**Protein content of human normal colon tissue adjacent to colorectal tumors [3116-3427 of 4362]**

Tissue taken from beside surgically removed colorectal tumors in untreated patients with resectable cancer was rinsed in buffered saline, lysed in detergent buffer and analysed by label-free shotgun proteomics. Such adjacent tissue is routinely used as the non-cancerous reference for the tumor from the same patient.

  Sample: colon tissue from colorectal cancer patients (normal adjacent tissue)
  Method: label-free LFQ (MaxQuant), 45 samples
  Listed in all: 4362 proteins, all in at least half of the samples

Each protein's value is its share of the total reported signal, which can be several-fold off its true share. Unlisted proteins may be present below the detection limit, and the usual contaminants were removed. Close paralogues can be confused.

gene_name	protein_name	share (ppm)
HMGN5	High mobility group nucleosome-binding domain-containing protein 5	37
STRN3	Striatin-3	37
MRPS2	Small ribosomal subunit protein uS2m	37
ARL8A	ADP-ribosylation factor-like protein 8A	37
VRK1	Serine/threonine-protein kinase VRK1	37
DDX23	Probable ATP-dependent RNA helicase DDX23	37
UNC13D	Protein unc-13 homolog D	37
MAN1A1	Mannosyl-oligosaccharide 1,2-alpha-mannosidase IA	37
ASH2L	Set1/Ash2 histone methyltransferase complex subunit ASH2	37
VKORC1L1	Vitamin K epoxide reductase complex subunit 1-like protein 1	37
ACSM3	Acyl-coenzyme A synthetase ACSM3, mitochondrial	37
DHCR7	7-dehydrocholesterol reductase	37
BTD	Biotinidase	37
AP1M1	AP-1 complex subunit mu-1	37
ACE	Angiotensin-converting enzyme	37
HNF4A	Hepatocyte nuclear factor 4-alpha	37
INPP5D	Phosphatidylinositol 3,4,5-trisphosphate 5-phosphatase 1	37
QNG1	Queuosine 5'-phosphate N-glycosylase/hydrolase	37
STAM	Signal transducing adapter molecule 1	37
QKI	KH domain-containing RNA-binding protein QKI	37
PLGRKT	Plasminogen receptor (KT)	37
PPP3R1	Calcineurin subunit B type 1	37
GNB4	Guanine nucleotide-binding protein subunit beta-4	37
USP10	Ubiquitin carboxyl-terminal hydrolase 10	37
SRRM1	Serine/arginine repetitive matrix protein 1	37
APIP	Methylthioribulose-1-phosphate dehydratase	37
NFS1	Cysteine desulfurase	37
PPP6R1	Serine/threonine-protein phosphatase 6 regulatory subunit 1	37
MAN1B1	Endoplasmic reticulum mannosyl-oligosaccharide 1,2-alpha-mannosidase	37
GLYR1	Cytokine-like nuclear factor N-PAC	37
C2	Complement C2	37
ANKRD28	Serine/threonine-protein phosphatase 6 regulatory ankyrin repeat subunit A	37
FARP2	FERM, ARHGEF and pleckstrin domain-containing protein 2	37
CEMIP2	Cell surface hyaluronidase CEMIP2	37
SMTN	Smoothelin	37
TUBG1/TUBG2	Tubulin gamma-1 chain	37
SMARCE1	SWI/SNF-related matrix-associated actin-dependent regulator of chromatin subfamily E member 1	37
ASMTL	Probable bifunctional dTTP/UTP pyrophosphatase/methyltransferase protein	37
LAMTOR2	Ragulator complex protein LAMTOR2	36
WASHC4	WASH complex subunit 4	36
TOM1	Target of Myb1 membrane trafficking protein	36
TOR1AIP2	Torsin-1A-interacting protein 2	36
CAMK2G	Calcium/calmodulin-dependent protein kinase type II subunit gamma	36
MRPL27	Large ribosomal subunit protein bL27m	36
TMEM119	Transmembrane protein 119	36
LYRM7	Complex III assembly factor LYRM7	36
XRN2	5'-3' exoribonuclease 2	36
MGMT	Methylated-DNA--protein-cysteine methyltransferase	36
EXOSC4	Exosome complex component RRP41	36
ALG1	Chitobiosyldiphosphodolichol beta-mannosyltransferase	36
MAP7	Ensconsin	36
NXF1	Nuclear RNA export factor 1	36
MRPL24	Large ribosomal subunit protein uL24m	36
NUDT16	U8 snoRNA-decapping enzyme	36
UBXN4	UBX domain-containing protein 4	36
NCKIPSD	NCK-interacting protein with SH3 domain	36
TOMM5	Mitochondrial import receptor subunit TOM5 homolog	36
RANBP3	Ran-binding protein 3	36
OGFR	Opioid growth factor receptor	36
COG4	Conserved oligomeric Golgi complex subunit 4	36
THEM6	Protein THEM6	36
NRP1	Neuropilin-1	36
SDC1	Syndecan-1	36
WFS1	Wolframin	36
RAI14	Ankycorbin	36
GAL3ST2	Galactose-3-O-sulfotransferase 2	36
SIRT5	NAD-dependent protein deacylase sirtuin-5, mitochondrial	36
TRA2A	Transformer-2 protein homolog alpha	36
GPR108	Protein GPR108	36
COG2	Conserved oligomeric Golgi complex subunit 2	36
FERMT1	Fermitin family homolog 1	36
SHPK	Sedoheptulokinase	36
DHX30	ATP-dependent RNA helicase DHX30	35
SURF1	Surfeit locus protein 1	35
RNASE4	Ribonuclease 4	35
POLD1	DNA polymerase delta catalytic subunit	35
ACTR10	Actin-related protein 10	35
STK26	Serine/threonine-protein kinase 26	35
AAMP	Angio-associated migratory cell protein	35
GCC2	GRIP and coiled-coil domain-containing protein 2	35
MIEN1	Migration and invasion enhancer 1	35
NUDT19	Acyl-coenzyme A diphosphatase NUDT19	35
NNMT	Nicotinamide N-methyltransferase	35
GAPVD1	GTPase-activating protein and VPS9 domain-containing protein 1	35
MRPS31	Small ribosomal subunit protein mS31	35
AMPD2	AMP deaminase 2	35
STAT2	Signal transducer and activator of transcription 2	35
CRELD2	Protein disulfide isomerase CRELD2	35
LMF2	Lipase maturation factor 2	35
COMMD8	COMM domain-containing protein 8	35
TBC1D9B	TBC1 domain family member 9B	35
MSRA	Mitochondrial peptide methionine sulfoxide reductase	35
MRPL3	Large ribosomal subunit protein uL3m	35
STK10	Serine/threonine-protein kinase 10	35
RHOT2	Mitochondrial Rho GTPase 2	35
MRPS16	Small ribosomal subunit protein bS16m	35
TNS2	Tensin-2	35
PLSCR1	Phospholipid scramblase 1	35
NUP210	Nuclear pore membrane glycoprotein 210	35
DCTN4	Dynactin subunit 4	35
NUP58	Nucleoporin p58/p45	35
GRAMD4	GRAM domain-containing protein 4	35
JPT1	Jupiter microtubule associated homolog 1	35
NUP85	Nuclear pore complex protein Nup85	35
SELENOT	Thioredoxin reductase-like selenoprotein T	35
NCOA5	Nuclear receptor coactivator 5	35
FXR1	RNA-binding protein FXR1	35
CEPT1	Choline/ethanolaminephosphotransferase 1	35
CERS6	Ceramide synthase 6	35
ANO6	Anoctamin-6	35
MRPL45	Large ribosomal subunit protein mL45	35
SEC24B	Protein transport protein Sec24B	35
MRPL46	Large ribosomal subunit protein mL46	35
AIDA	Axin interactor, dorsalization-associated protein	35
TTC39A	Tetratricopeptide repeat protein 39A	35
SEPTIN1	Septin-1	35
FRYL	Protein furry homolog-like	35
MON2	Protein MON2 homolog	34
LMCD1	LIM and cysteine-rich domains protein 1	34
ABLIM1	Actin-binding LIM protein 1	34
RETREG3	Reticulophagy regulator 3	34
FAM91A1	Protein FAM91A1	34
LCLAT1	Lysocardiolipin acyltransferase 1	34
COG6	Conserved oligomeric Golgi complex subunit 6	34
ITCH	E3 ubiquitin-protein ligase Itchy homolog	34
LAD1	Ladinin-1	34
MPP1	55 kDa erythrocyte membrane protein	34
COMMD7	COMM domain-containing protein 7	34
PANK4	4'-phosphopantetheine phosphatase	34
EPS8	Epidermal growth factor receptor kinase substrate 8	34
MRPL30	Large ribosomal subunit protein uL30m	34
A1CF	APOBEC1 complementation factor	34
RNPS1	RNA-binding protein with serine-rich domain 1	34
MRPS6	Small ribosomal subunit protein bS6m	34
MX1	Interferon-induced GTP-binding protein Mx1	34
ABCF2	ATP-binding cassette sub-family F member 2	34
STAP2	Signal-transducing adaptor protein 2	34
PCDH1	Protocadherin-1	34
MCM4	DNA replication licensing factor MCM4	34
MSH2	DNA mismatch repair protein Msh2	34
UBE4A	Ubiquitin conjugation factor E4 A	34
GUCA2A	Guanylin	34
NT5C2	Cytosolic purine 5'-nucleotidase	34
PDK1	[Pyruvate dehydrogenase (acetyl-transferring)] kinase isozyme 1, mitochondrial	34
MRPL58	Large ribosomal subunit protein mL62	34
ABCB7	Iron-sulfur clusters transporter ABCB7, mitochondrial	34
ILKAP	Integrin-linked kinase-associated serine/threonine phosphatase 2C	34
DDX56	Probable ATP-dependent RNA helicase DDX56	34
OCLN	Occludin	34
MRI1	Methylthioribose-1-phosphate isomerase	34
TNFAIP2	Tumor necrosis factor alpha-induced protein 2	34
ADAMDEC1	ADAM DEC1	34
PDXP	Chronophin	34
PPIE	Peptidyl-prolyl cis-trans isomerase E	34
KIF2A	Kinesin-like protein KIF2A	34
MRPL42	Large ribosomal subunit protein mL42	34
PACS1	Phosphofurin acidic cluster sorting protein 1	34
MRPS30	Large ribosomal subunit protein mL65	34
CHMP3	Charged multivesicular body protein 3	34
CD48	CD48 antigen	34
PPP2R5D	Serine/threonine-protein phosphatase 2A 56 kDa regulatory subunit delta isoform	34
WDR37	WD repeat-containing protein 37	34
MYBBP1A	Myb-binding protein 1A	34
PDPK1/PDPK2P	3-phosphoinositide-dependent protein kinase 1	34
TMED1	Transmembrane emp24 domain-containing protein 1	33
DTD1	D-aminoacyl-tRNA deacylase 1	33
SNAPIN	SNARE-associated protein Snapin	33
AIFM2	Ferroptosis suppressor protein 1	33
ACOT8	Acyl-coenzyme A thioesterase 8	33
STING1	Stimulator of interferon genes protein	33
MAN2C1	Alpha-mannosidase 2C1	33
RAB9A	Ras-related protein Rab-9A	33
EML1	Echinoderm microtubule-associated protein-like 1	33
PTPRF	Receptor-type tyrosine-protein phosphatase F	33
GMIP	GEM-interacting protein	33
COG1	Conserved oligomeric Golgi complex subunit 1	33
BAG5	BAG family molecular chaperone regulator 5	33
SYMPK	Symplekin	33
SELENOH	Selenoprotein H	33
TNS3	Tensin-3	33
LCMT1	Leucine carboxyl methyltransferase 1	33
EPN1	Epsin-1	33
UTP20	Small subunit processome component 20 homolog	33
OSGEP	tRNA N6-adenosine threonylcarbamoyltransferase	33
ICAM3	Intercellular adhesion molecule 3	33
NEK7	Serine/threonine-protein kinase Nek7	33
GHDC	GH3 domain-containing protein	33
SYNE1	Nesprin-1	33
ATP6V1F	V-type proton ATPase subunit F	33
PRRC2A	Protein PRRC2A	33
REXO2	Oligoribonuclease, mitochondrial	33
GOLM2	Protein GOLM2	33
MPZL1	Myelin protein zero-like protein 1	33
PPP1R8	Nuclear inhibitor of protein phosphatase 1	33
PIGS	GPI-anchor transamidase component PIGS	33
C6orf120	UPF0669 protein C6orf120	33
USP15	Ubiquitin carboxyl-terminal hydrolase 15	33
GRK2	Beta-adrenergic receptor kinase 1	33
MFSD10	Major facilitator superfamily domain-containing protein 10	33
RIDA	2-iminobutanoate/2-iminopropanoate deaminase	33
TRIM56	E3 ubiquitin-protein ligase TRIM56	33
SDSL	Serine dehydratase-like	33
IDI1	Isopentenyl-diphosphate Delta-isomerase 1	33
AMACR	Alpha-methylacyl-CoA racemase	33
ERLEC1	Endoplasmic reticulum lectin 1	33
VPS51	Vacuolar protein sorting-associated protein 51 homolog	33
MRPS10	Small ribosomal subunit protein uS10m	33
HLA-DQA1	HLA class II histocompatibility antigen, DQ alpha 1 chain	32
MRPL17	Large ribosomal subunit protein bL17m	32
CLCC1	Chloride channel CLIC-like protein 1	32
UACA	Uveal autoantigen with coiled-coil domains and ankyrin repeats	32
PYCR1	Pyrroline-5-carboxylate reductase 1, mitochondrial	32
CYBC1	Cytochrome b-245 chaperone 1	32
MRPL16	Large ribosomal subunit protein uL16m	32
SEC16A	Protein transport protein Sec16A	32
POLR1C	DNA-directed RNA polymerases I and III subunit RPAC1	32
MYO1G	Unconventional myosin-Ig	32
SERPINA5	Plasma serine protease inhibitor	32
TRIP6	Thyroid receptor-interacting protein 6	32
PMVK	Phosphomevalonate kinase	32
TSPAN6	Tetraspanin-6	32
TMX2	Thioredoxin-related transmembrane protein 2	32
CUL4B	Cullin-4B	32
ARPIN	Arpin	32
LARP7	La-related protein 7	32
SCYL1	N-terminal kinase-like protein	32
COG8	Conserved oligomeric Golgi complex subunit 8	32
ENY2	Transcription and mRNA export factor ENY2	32
ISG20	Interferon-stimulated gene 20 kDa protein	32
DDX27	Probable ATP-dependent RNA helicase DDX27	32
SNX27	Sorting nexin-27	32
DNASE2	Deoxyribonuclease-2-alpha	32
NUP54	Nucleoporin p54	32
TRNT1	CCA tRNA nucleotidyltransferase 1, mitochondrial	32
TMCC3	Transmembrane and coiled-coil domain protein 3	32
P3H1	Prolyl 3-hydroxylase 1	32
MTPAP	Poly(A) RNA polymerase, mitochondrial	32
SELENOM	Selenoprotein M	32
YIPF6	Protein YIPF6	32
DNAJB6	DnaJ homolog subfamily B member 6	32
SUPT6H	Transcription elongation factor SPT6	32
FAM98C	Protein FAM98C	32
RABL6	Rab-like protein 6	32
RASA1	Ras GTPase-activating protein 1	32
CASD1	N-acetylneuraminate (7)9-O-acetyltransferase	32
NDUFC1	NADH dehydrogenase [ubiquinone] 1 subunit C1, mitochondrial	32
GNAI1	Guanine nucleotide-binding protein G(i) subunit alpha-1	32
DHX36	ATP-dependent DNA/RNA helicase DHX36	32
SASH3	SAM and SH3 domain-containing protein 3	32
B3GNT6	Acetylgalactosaminyl-O-glycosyl-glycoprotein beta-1,3-N-acetylglucosaminyltransferase	32
MLYCD	Malonyl-CoA decarboxylase, mitochondrial	32
COG3	Conserved oligomeric Golgi complex subunit 3	32
ECE1	Endothelin-converting enzyme 1	32
MUC4	Mucin-4	31
CSTF1	Cleavage stimulation factor subunit 1	31
MRPL48	Large ribosomal subunit protein mL48	31
USP47	Ubiquitin carboxyl-terminal hydrolase 47	31
AVL9	Late secretory pathway protein AVL9 homolog	31
LIG1	DNA ligase 1	31
TRMT10C	tRNA methyltransferase 10 homolog C	31
ARHGAP27	Rho GTPase-activating protein 27	31
SMARCD2	SWI/SNF-related matrix-associated actin-dependent regulator of chromatin subfamily D member 2	31
SRPK2	SRSF protein kinase 2	31
JAK1	Tyrosine-protein kinase JAK1	31
CTPS2	CTP synthase 2	31
ZC3H15	Zinc finger CCCH domain-containing protein 15	31
PPP4C	Serine/threonine-protein phosphatase 4 catalytic subunit	31
NECTIN2	Nectin-2	31
DOCK1	Dedicator of cytokinesis protein 1	31
SLC27A4	Long-chain fatty acid transport protein 4	31
PRP4K	Serine/threonine-protein kinase PRP4 homolog	31
DHTKD1	2-oxoadipate dehydrogenase complex component E1	31
FAF1	FAS-associated factor 1	31
GABPA	GA-binding protein alpha chain	31
CPD	Carboxypeptidase D	31
CDV3	Protein CDV3 homolog	31
TBC1D15	TBC1 domain family member 15	31
VPS33B	Vacuolar protein sorting-associated protein 33B	31
IGBP1	Immunoglobulin-binding protein 1	31
TNFAIP8	Tumor necrosis factor alpha-induced protein 8	31
ARHGEF10L	Rho guanine nucleotide exchange factor 10-like protein	31
NUBP1	Cytosolic Fe-S cluster assembly factor NUBP1	31
ARSL	Arylsulfatase L	31
DLG3	Disks large homolog 3	31
STK4	Serine/threonine-protein kinase 4	31
STAM2	Signal transducing adapter molecule 2	31
OXSM	3-oxoacyl-[acyl-carrier-protein] synthase, mitochondrial	31
LAMB3	Laminin subunit beta-3	31
GPC4	Glypican-4	31
MCM6	DNA replication licensing factor MCM6	31
SPATS2L	SPATS2-like protein	31
LZTFL1	Leucine zipper transcription factor-like protein 1	31
ARHGAP26	Rho GTPase-activating protein 26	31
NAGLU	Alpha-N-acetylglucosaminidase	31
WDR44	WD repeat-containing protein 44	31
CCDC22	Coiled-coil domain-containing protein 22	31
NCF2	Neutrophil cytosol factor 2	31
SUOX	Sulfite oxidase, mitochondrial	30
SYTL2	Synaptotagmin-like protein 2	30
STUB1	E3 ubiquitin-protein ligase CHIP	30
GLA	Alpha-galactosidase A	30
UBE2Z	Ubiquitin-conjugating enzyme E2 Z	30
CSNK1D/CSNK1E	Casein kinase I isoform delta	30
MGAT2	Alpha-1,6-mannosyl-glycoprotein 2-beta-N-acetylglucosaminyltransferase	30
PAIP1	Polyadenylate-binding protein-interacting protein 1	30
PLRG1	Pleiotropic regulator 1	30
TOM1L1	TOM1-like protein 1	30
CIB1	Calcium and integrin-binding protein 1	30
NEU1	Sialidase-1	30
COG7	Conserved oligomeric Golgi complex subunit 7	30
HTRA2	Serine protease HTRA2, mitochondrial	30
NT5E	5'-nucleotidase	30